# cobJ – Precorrin-3 methylase CobJ, Pseudomonas aeruginosa

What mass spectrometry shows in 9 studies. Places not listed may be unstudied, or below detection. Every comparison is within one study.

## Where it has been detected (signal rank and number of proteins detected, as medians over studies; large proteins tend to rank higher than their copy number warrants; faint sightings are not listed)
- cultured cells (Pseudomonas aeruginosa with Pseudomonas phage phiKZ): rank 1100 of 3000 (2 studies, 1000 to 1200)
- cultured cells: rank 1800 of 3800 (7 studies, 1200 to 2700)
- cultured cells (Pseudomonas aeruginosa with Pseudomonas phage WCHPA-P1): rank 1700 of 3400 (1 study)

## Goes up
- nutrient-replete growth vs 48 h nitrogen starvation, in Pseudomonas aeruginosa UCBPP-PA14 cells in MOPS minimal medium: 4.2-fold (n=4)

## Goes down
- hydrogen peroxide (2 h) vs untreated 2 h control, in Pseudomonas aeruginosa clinical isolate LESB58 grown in cation-adjusted Mueller-Hinton broth: 1.7-fold (n=4)